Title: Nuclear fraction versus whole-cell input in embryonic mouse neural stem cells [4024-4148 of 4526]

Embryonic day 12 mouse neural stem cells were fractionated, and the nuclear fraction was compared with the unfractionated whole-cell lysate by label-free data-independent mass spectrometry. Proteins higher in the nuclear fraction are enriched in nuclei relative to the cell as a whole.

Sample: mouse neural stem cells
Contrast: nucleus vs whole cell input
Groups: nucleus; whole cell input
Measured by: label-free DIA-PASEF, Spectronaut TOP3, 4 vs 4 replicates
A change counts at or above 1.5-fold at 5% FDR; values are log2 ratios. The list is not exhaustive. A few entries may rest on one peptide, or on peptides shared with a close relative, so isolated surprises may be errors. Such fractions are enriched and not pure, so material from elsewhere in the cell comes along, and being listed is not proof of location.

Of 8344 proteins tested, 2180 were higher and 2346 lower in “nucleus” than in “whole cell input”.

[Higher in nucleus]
{"gene_name": "Nrxn2", "protein": "Neurexin-2", "log2_fold_change": "+0.7", "same_direction_in": "4/4"}
{"gene_name": "Mcfd2", "protein": "Multiple coagulation factor deficiency protein 2 homolog", "log2_fold_change": "+0.7", "same_direction_in": "3/3"}
{"gene_name": "Eml3", "protein": "Echinoderm microtubule-associated protein-like 3", "log2_fold_change": "+0.7", "same_direction_in": "4/4"}
{"gene_name": "Dhrs7b", "protein": "Dehydrogenase/reductase SDR family member 7B", "log2_fold_change": "+0.7", "same_direction_in": "4/4"}
{"gene_name": "Slc39a10", "protein": "Zinc transporter ZIP10", "log2_fold_change": "+0.7", "same_direction_in": "4/4"}
{"gene_name": "Dnajb14", "protein": "DnaJ homolog subfamily B member 14", "log2_fold_change": "+0.7", "same_direction_in": "3/3"}
{"gene_name": "Pip4p1", "protein": "Type 1 phosphatidylinositol 4,5-bisphosphate 4-phosphatase", "log2_fold_change": "+0.7", "same_direction_in": "4/4"}
{"gene_name": "Bace1", "protein": "Beta-secretase 1", "log2_fold_change": "+0.7", "same_direction_in": "4/4"}
{"gene_name": "Rab13", "protein": "Ras-related protein Rab-13", "log2_fold_change": "+0.7", "same_direction_in": "4/4"}
{"gene_name": "Gypc", "protein": "Glycophorin-C", "log2_fold_change": "+0.7", "same_direction_in": "4/4"}
{"gene_name": "Pknox2", "protein": "Homeobox protein PKNOX2", "log2_fold_change": "+0.7", "same_direction_in": "4/4"}
{"gene_name": "Mphosph6", "protein": "M-phase phosphoprotein 6", "log2_fold_change": "+0.7", "same_direction_in": "4/4"}
{"gene_name": "Lrp6", "protein": "Low-density lipoprotein receptor-related protein 6", "log2_fold_change": "+0.7", "same_direction_in": "4/4"}
{"gene_name": "Preb", "protein": "Guanine nucleotide-exchange factor SEC12", "log2_fold_change": "+0.7", "same_direction_in": "4/4"}
{"gene_name": "Nop9", "protein": "Nucleolar protein 9", "log2_fold_change": "+0.7", "same_direction_in": "4/4"}
{"gene_name": "Pbx2", "protein": "Pre-B-cell leukemia transcription factor 2", "log2_fold_change": "+0.7", "same_direction_in": "4/4"}
{"gene_name": "Cep135", "protein": "Centrosomal protein of 135 kDa", "log2_fold_change": "+0.7", "same_direction_in": "4/4"}
{"gene_name": "Cracd", "protein": "Capping protein-inhibiting regulator of actin dynamics", "log2_fold_change": "+0.7", "same_direction_in": "4/4"}
{"gene_name": "Letmd1", "protein": "LETM1 domain-containing protein 1", "log2_fold_change": "+0.7", "same_direction_in": "4/4"}
{"gene_name": "Piezo1", "protein": "Piezo-type mechanosensitive ion channel component 1", "log2_fold_change": "+0.7", "same_direction_in": "3/3"}
{"gene_name": "Manba", "protein": "Beta-mannosidase", "log2_fold_change": "+0.7", "same_direction_in": "3/3"}
{"gene_name": "Pak1ip1", "protein": "p21-activated protein kinase-interacting protein 1", "log2_fold_change": "+0.7", "same_direction_in": "4/4"}
{"gene_name": "Myo1c", "protein": "Unconventional myosin-Ic", "log2_fold_change": "+0.7", "same_direction_in": "4/4"}
{"gene_name": "Lrp4", "protein": "Low-density lipoprotein receptor-related protein 4", "log2_fold_change": "+0.7", "same_direction_in": "4/4"}
{"gene_name": "Sccpdh", "protein": "Saccharopine dehydrogenase-like oxidoreductase", "log2_fold_change": "+0.7", "same_direction_in": "4/4"}
{"gene_name": "Dcx", "protein": "Neuronal migration protein doublecortin", "log2_fold_change": "+0.7", "same_direction_in": "4/4"}
{"gene_name": "Ctdnep1", "protein": "CTD nuclear envelope phosphatase 1", "log2_fold_change": "+0.7", "same_direction_in": "4/4"}
{"gene_name": "Dnajc8", "protein": "DnaJ homolog subfamily C member 8", "log2_fold_change": "+0.7", "same_direction_in": "4/4"}
{"gene_name": "Dnaja3", "protein": "DnaJ homolog subfamily A member 3, mitochondrial", "log2_fold_change": "+0.7", "same_direction_in": "4/4"}
{"gene_name": "Cept1", "protein": "Choline/ethanolaminephosphotransferase 1", "log2_fold_change": "+0.7", "same_direction_in": "4/4"}
{"gene_name": "Ank3", "protein": "Ankyrin-3", "log2_fold_change": "+0.7", "same_direction_in": "4/4"}
{"gene_name": "Col18a1", "protein": "Collagen alpha-1(XVIII) chain", "log2_fold_change": "+0.7", "same_direction_in": "4/4"}
{"gene_name": "Mterf3", "protein": "Transcription termination factor 3, mitochondrial", "log2_fold_change": "+0.7", "same_direction_in": "3/3"}
{"gene_name": "Pdlim7", "protein": "PDZ and LIM domain protein 7", "log2_fold_change": "+0.7", "same_direction_in": "4/4"}
{"gene_name": "Rad54l", "protein": "DNA repair and recombination protein RAD54-like", "log2_fold_change": "+0.7", "same_direction_in": "4/4"}
{"gene_name": "Uvssa", "protein": "UV-stimulated scaffold protein A", "log2_fold_change": "+0.7", "same_direction_in": "3/3"}
{"gene_name": "Rfc2", "protein": "Replication factor C subunit 2", "log2_fold_change": "+0.7", "same_direction_in": "4/4"}
{"gene_name": "Kif3b", "protein": "Kinesin-like protein KIF3B", "log2_fold_change": "+0.7", "same_direction_in": "4/4"}
{"gene_name": "Flrt2", "protein": "Leucine-rich repeat transmembrane protein FLRT2", "log2_fold_change": "+0.7", "same_direction_in": "4/4"}
{"gene_name": "Zfp1", "protein": "Zinc finger protein 1", "log2_fold_change": "+0.7", "same_direction_in": "4/4"}
{"gene_name": "Cwc27", "protein": "Spliceosome-associated protein CWC27 homolog", "log2_fold_change": "+0.7", "same_direction_in": "4/4"}
{"gene_name": "Foxk1", "protein": "Forkhead box protein K1", "log2_fold_change": "+0.7", "same_direction_in": "4/4"}
{"gene_name": "Rps19bp1", "protein": "Active regulator of SIRT1", "log2_fold_change": "+0.7", "same_direction_in": "4/4"}
{"gene_name": "Tceanc2", "protein": "Transcription elongation factor A N-terminal and central domain-containing protein 2", "log2_fold_change": "+0.7", "same_direction_in": "4/4"}
{"gene_name": "Dclk1", "protein": "Serine/threonine-protein kinase DCLK1", "log2_fold_change": "+0.7", "same_direction_in": "4/4"}
{"gene_name": "Bap1", "protein": "Ubiquitin carboxyl-terminal hydrolase BAP1", "log2_fold_change": "+0.7", "same_direction_in": "4/4"}
{"gene_name": "Vps9d1", "protein": "VPS9 domain-containing protein 1", "log2_fold_change": "+0.7", "same_direction_in": "4/4"}
{"gene_name": "St8sia2", "protein": "Alpha-2,8-sialyltransferase 8B", "log2_fold_change": "+0.7", "same_direction_in": "3/3"}
{"gene_name": "Adgrl3", "protein": "Adhesion G protein-coupled receptor L3", "log2_fold_change": "+0.7", "same_direction_in": "4/4"}
{"gene_name": "Slitrk2", "protein": "SLIT and NTRK-like protein 2", "log2_fold_change": "+0.7", "same_direction_in": "3/3"}
{"gene_name": "Diaph2", "protein": "Protein diaphanous homolog 2", "log2_fold_change": "+0.7", "same_direction_in": "4/4"}
{"gene_name": "Snrnp25", "protein": "U11/U12 small nuclear ribonucleoprotein 25 kDa protein", "log2_fold_change": "+0.7", "same_direction_in": "4/4"}
{"gene_name": "Npat", "protein": "Protein NPAT", "log2_fold_change": "+0.7", "same_direction_in": "4/4"}
{"gene_name": "Klf16", "protein": "Krueppel-like factor 16", "log2_fold_change": "+0.7", "same_direction_in": "4/4"}
{"gene_name": "Znf276", "protein": "Zinc finger protein 276", "log2_fold_change": "+0.7", "same_direction_in": "4/4"}
{"gene_name": "Ralgps1", "protein": "Ras-specific guanine nucleotide-releasing factor RalGPS1", "log2_fold_change": "+0.7", "same_direction_in": "4/4"}
{"gene_name": "Gpatch11", "protein": "G patch domain-containing protein 11", "log2_fold_change": "+0.7", "same_direction_in": "4/4"}
{"gene_name": "Heph", "protein": "Hephaestin", "log2_fold_change": "+0.7", "same_direction_in": "3/3"}
{"gene_name": "Ddx54", "protein": "ATP-dependent RNA helicase DDX54", "log2_fold_change": "+0.7", "same_direction_in": "4/4"}
{"gene_name": "Pomgnt2", "protein": "Protein O-linked-mannose beta-1,4-N-acetylglucosaminyltransferase 2", "log2_fold_change": "+0.7", "same_direction_in": "4/4"}
{"gene_name": "B4galt4", "protein": "Beta-1,4-galactosyltransferase 4", "log2_fold_change": "+0.7", "same_direction_in": "4/4"}
{"gene_name": "Cct5", "protein": "T-complex protein 1 subunit epsilon", "log2_fold_change": "+0.7", "same_direction_in": "4/4"}
{"gene_name": "Brix1", "protein": "Ribosome biogenesis protein BRX1 homolog", "log2_fold_change": "+0.7", "same_direction_in": "4/4"}

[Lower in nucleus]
{"gene_name": "Pde5a", "protein": "cGMP-specific 3',5'-cyclic phosphodiesterase", "log2_fold_change": -0.8, "same_direction_in": "3/3"}
{"gene_name": "Sos1", "protein": "Son of sevenless homolog 1", "log2_fold_change": -0.8, "same_direction_in": "4/4"}
{"gene_name": "Cdan1", "protein": "Codanin-1", "log2_fold_change": -0.8, "same_direction_in": "4/4"}
{"gene_name": "Lxn", "protein": "Latexin", "log2_fold_change": -0.8, "same_direction_in": "3/3"}
{"gene_name": "Rab5b", "protein": "Ras-related protein Rab-5B", "log2_fold_change": -0.8, "same_direction_in": "4/4"}
{"gene_name": "Aak1", "protein": "AP2-associated protein kinase 1", "log2_fold_change": -0.8, "same_direction_in": "4/4"}
{"gene_name": "Vma22", "protein": "Vacuolar ATPase assembly protein VMA22", "log2_fold_change": -0.8, "same_direction_in": "4/4"}
{"gene_name": "Rps10", "protein": "Small ribosomal subunit protein eS10", "log2_fold_change": -0.8, "same_direction_in": "4/4"}
{"gene_name": "Katnal1", "protein": "Katanin p60 ATPase-containing subunit A-like 1", "log2_fold_change": -0.8, "same_direction_in": "4/4"}
{"gene_name": "Txndc12", "protein": "Thioredoxin domain-containing protein 12", "log2_fold_change": -0.8, "same_direction_in": "4/4"}
{"gene_name": "Dync1li1", "protein": "Cytoplasmic dynein 1 light intermediate chain 1", "log2_fold_change": -0.8, "same_direction_in": "4/4"}
{"gene_name": "Pan3", "protein": "PAN2-PAN3 deadenylation complex subunit Pan3", "log2_fold_change": -0.8, "same_direction_in": "3/3"}
{"gene_name": "Cops8", "protein": "COP9 signalosome complex subunit 8", "log2_fold_change": -0.8, "same_direction_in": "4/4"}
{"gene_name": "Map3k7", "protein": "Mitogen-activated protein kinase kinase kinase 7", "log2_fold_change": -0.8, "same_direction_in": "4/4"}
{"gene_name": "Wdr44", "protein": "WD repeat-containing protein 44", "log2_fold_change": -0.8, "same_direction_in": "3/3"}
{"gene_name": "Atxn7l3b", "protein": "Ataxin-7-like protein 3B", "log2_fold_change": -0.8, "same_direction_in": "3/3"}
{"gene_name": "Capza2", "protein": "F-actin-capping protein subunit alpha-2", "log2_fold_change": -0.8, "same_direction_in": "4/4"}
{"gene_name": "Srp19", "protein": "Signal recognition particle 19 kDa protein", "log2_fold_change": -0.8, "same_direction_in": "4/4"}
{"gene_name": "Ranbp6", "protein": "Ran-binding protein 6", "log2_fold_change": -0.8, "same_direction_in": "4/4"}
{"gene_name": "Rnf220", "protein": "E3 ubiquitin-protein ligase Rnf220", "log2_fold_change": -0.8, "same_direction_in": "4/4"}
{"gene_name": "Sec24a", "protein": "Protein transport protein Sec24A", "log2_fold_change": -0.8, "same_direction_in": "4/4"}
{"gene_name": "Pex5", "protein": "Peroxisomal targeting signal 1 receptor", "log2_fold_change": -0.8, "same_direction_in": "4/4"}
{"gene_name": "Ube2w", "protein": "Ubiquitin-conjugating enzyme E2 W", "log2_fold_change": -0.8, "same_direction_in": "3/3"}
{"gene_name": "Uchl5", "protein": "Ubiquitin carboxyl-terminal hydrolase isozyme L5", "log2_fold_change": -0.8, "same_direction_in": "4/4"}
{"gene_name": "Ptov1", "protein": "Prostate tumor-overexpressed gene 1 protein homolog", "log2_fold_change": -0.8, "same_direction_in": "4/4"}
{"gene_name": "Erc1", "protein": "ELKS/Rab6-interacting/CAST family member 1", "log2_fold_change": -0.8, "same_direction_in": "4/4"}
{"gene_name": "Rsbn1", "protein": "Lysine-specific demethylase 9", "log2_fold_change": -0.8, "same_direction_in": "4/4"}
{"gene_name": "Alms1", "protein": "Centrosome-associated protein ALMS1", "log2_fold_change": -0.8, "same_direction_in": "4/4"}
{"gene_name": "Nmt1", "protein": "Glycylpeptide N-tetradecanoyltransferase 1", "log2_fold_change": -0.8, "same_direction_in": "4/4"}
{"gene_name": "Rpl22", "protein": "Large ribosomal subunit protein eL22", "log2_fold_change": -0.8, "same_direction_in": "4/4"}
{"gene_name": "Gtf2f2", "protein": "General transcription factor IIF subunit 2", "log2_fold_change": -0.8, "same_direction_in": "4/4"}
{"gene_name": "Rnf5", "protein": "E3 ubiquitin-protein ligase RNF5", "log2_fold_change": -0.8, "same_direction_in": "4/4"}
{"gene_name": "Mt-Cyb", "protein": "Cytochrome b", "log2_fold_change": -0.8, "same_direction_in": "3/3"}
{"gene_name": "Pura", "protein": "Transcriptional activator protein Pur-alpha", "log2_fold_change": -0.8, "same_direction_in": "4/4"}
{"gene_name": "Gatd3", "protein": "Glutamine amidotransferase-like class 1 domain-containing protein 3, mitochondrial", "log2_fold_change": -0.8, "same_direction_in": "4/4"}
{"gene_name": "Znhit2", "protein": "Zinc finger HIT domain-containing protein 2", "log2_fold_change": -0.8, "same_direction_in": "4/4"}
{"gene_name": "Q3U6N9", "protein": "UPF0488 protein C8orf33 homolog", "log2_fold_change": -0.8, "same_direction_in": "4/4"}
{"gene_name": "Kif5c", "protein": "Kinesin heavy chain isoform 5C", "log2_fold_change": -0.8, "same_direction_in": "4/4"}
{"gene_name": "Q9CYI0", "protein": "Protein Njmu-R1", "log2_fold_change": -0.8, "same_direction_in": "4/4"}
{"gene_name": "Pms2", "protein": "Mismatch repair endonuclease PMS2", "log2_fold_change": -0.8, "same_direction_in": "4/4"}
{"gene_name": "Cops4", "protein": "COP9 signalosome complex subunit 4", "log2_fold_change": -0.8, "same_direction_in": "4/4"}
{"gene_name": "Dusp12", "protein": "Dual specificity protein phosphatase 12", "log2_fold_change": -0.8, "same_direction_in": "3/3"}
{"gene_name": "Ndufaf5", "protein": "Arginine-hydroxylase NDUFAF5, mitochondrial", "log2_fold_change": -0.8, "same_direction_in": "4/4"}
{"gene_name": "Bloc1s4", "protein": "Biogenesis of lysosome-related organelles complex 1 subunit 4", "log2_fold_change": -0.8, "same_direction_in": "4/4"}
{"gene_name": "Mcm3", "protein": "DNA replication licensing factor MCM3", "log2_fold_change": -0.8, "same_direction_in": "4/4"}
{"gene_name": "Trpc4ap", "protein": "Short transient receptor potential channel 4-associated protein", "log2_fold_change": -0.8, "same_direction_in": "4/4"}
{"gene_name": "Srp68", "protein": "Signal recognition particle subunit SRP68", "log2_fold_change": -0.8, "same_direction_in": "4/4"}
{"gene_name": "Frmd4a", "protein": "FERM domain-containing protein 4A", "log2_fold_change": -0.8, "same_direction_in": "4/4"}
{"gene_name": "Pafah1b1", "protein": "Platelet-activating factor acetylhydrolase IB subunit beta", "log2_fold_change": -0.8, "same_direction_in": "4/4"}
{"gene_name": "Prkce", "protein": "Protein kinase C epsilon type", "log2_fold_change": -0.8, "same_direction_in": "3/3"}
{"gene_name": "Ttc28", "protein": "Tetratricopeptide repeat protein 28", "log2_fold_change": -0.8, "same_direction_in": "4/4"}
{"gene_name": "Gtf2a1", "protein": "Transcription initiation factor IIA subunit 1", "log2_fold_change": -0.8, "same_direction_in": "4/4"}
{"gene_name": "Cnot2", "protein": "CCR4-NOT transcription complex subunit 2", "log2_fold_change": -0.8, "same_direction_in": "4/4"}
{"gene_name": "Gcn1", "protein": "Stalled ribosome sensor GCN1", "log2_fold_change": -0.8, "same_direction_in": "4/4"}
{"gene_name": "Lsm14b", "protein": "Protein LSM14 homolog B", "log2_fold_change": -0.8, "same_direction_in": "4/4"}
{"gene_name": "Msh2", "protein": "DNA mismatch repair protein Msh2", "log2_fold_change": -0.8, "same_direction_in": "4/4"}
{"gene_name": "Mcl1", "protein": "Induced myeloid leukemia cell differentiation protein Mcl-1 homolog", "log2_fold_change": -0.8, "same_direction_in": "4/4"}
{"gene_name": "Nfatc2ip", "protein": "NFATC2-interacting protein", "log2_fold_change": -0.8, "same_direction_in": "4/4"}
{"gene_name": "Prkar2b", "protein": "cAMP-dependent protein kinase type II-beta regulatory subunit", "log2_fold_change": -0.8, "same_direction_in": "4/4"}
{"gene_name": "Rab5a", "protein": "Ras-related protein Rab-5A", "log2_fold_change": -0.8, "same_direction_in": "4/4"}
{"gene_name": "Drap1", "protein": "Dr1-associated corepressor", "log2_fold_change": -0.8, "same_direction_in": "4/4"}
{"gene_name": "Gemin7", "protein": "Gem-associated protein 7", "log2_fold_change": -0.8, "same_direction_in": "4/4"}